# PLP2 (Patatin-like protein 2), Arabidopsis thaliana

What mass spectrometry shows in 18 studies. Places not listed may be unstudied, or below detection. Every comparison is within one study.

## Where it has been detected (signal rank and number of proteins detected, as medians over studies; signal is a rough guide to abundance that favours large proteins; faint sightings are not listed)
  root  rank 1800 of 2900 (3 studies, 370 to 3400)
  whole plant  rank 2300 of 4600 (3 studies, 2200 to 3000)
  seedling  rank 3000 of 4700 (3 studies, 2600 to 3300)

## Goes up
  ciaf1-1 mutant vs wild type Col-0 [leaves of mature rosette of Arabidopsis thaliana]: 1.8× (n=2)
  hypk-1 mutant vs wild type [leaves of Arabidopsis thaliana plants]: 2.3× (n=3)
  hypk-3 mutant vs wild type [leaves of Arabidopsis thaliana plants]: 2.8× (n=3)
  pNHP1 line vs wild type [leaves of 28-day-old Arabidopsis thaliana plants]: 13× (n=3)
  pNHP2 line vs wild type [leaves of 28-day-old Arabidopsis thaliana plants]: 13× (n=3)
  gnat7 knockout vs wild type [rosette leaves of 7-week-old Arabidopsis thaliana Col-0 plants grown in short days]: 1.7× (n=4)
  300 mM mannitol (24 h) vs control medium [roots of 21-day-old Arabidopsis thaliana Col-0 seedlings]: 1.9× (n=3)
  150 mM NaCl (24 h) vs control medium [roots of 21-day-old Arabidopsis thaliana Col-0 seedlings]: 2.2× (n=3)
  snap33-1 mutant vs wild type [12-day-old Arabidopsis thaliana seedlings]: 14× (n=3)
  lon1-1 mutant vs wild type Col-0 [8-day-old dark-grown seedlings of Arabidopsis thaliana]: quantified only in lon1-1 mutant (n=3)
  var1-1 mutant vs wild type, under cold stress at 12 °C [whole Arabidopsis thaliana plants]: 250× (n=3)
  carbon starvation vs control with carbon, in atg5 knockout [Arabidopsis thaliana plants]: quantified only in atg5 carbon starvation (n=4)
  nitrogen starvation vs control with nitrogen, in atg7 knockout [Arabidopsis thaliana plants]: quantified only in atg7 N starvation (n=4)

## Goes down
  G. diazotrophicus PAL5 volatiles (21 days) vs no volatiles [roots of Arabidopsis thaliana seedlings]: 3.3× (n=3)
  10 mM KNO3 vs 1 mM KNO3, in nlp7 mutant [roots of 11-day-old Arabidopsis thaliana seedlings]: 24× (n=4)
  150 mM NaCl for 2 days vs untreated, in Col-0 [seedlings of Arabidopsis thaliana Col-0]: quantified only in Col-0 control (n=3)